**accA3 (Biotin-dependent acyl-coenzyme A carboxylase alpha3 subunit), Mycobacterium tuberculosis**

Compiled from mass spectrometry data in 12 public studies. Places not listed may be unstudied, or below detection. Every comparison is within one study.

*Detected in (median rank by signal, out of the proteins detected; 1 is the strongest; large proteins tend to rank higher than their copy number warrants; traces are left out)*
  cultured cells | rank 45 of 2000 (11 studies, middle half 24 to 56)

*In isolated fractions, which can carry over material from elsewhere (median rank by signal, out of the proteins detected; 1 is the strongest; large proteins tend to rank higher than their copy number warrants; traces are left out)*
  cultured cells, culture medium | rank 96 of 760 (2 studies, 92 to 99)

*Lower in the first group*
  culture filtrate of Mycobacterium tuberculosis clinical isolate S169 cultures; acid stress pH 4.5 vs pH 6.5: 1.8× (n=3)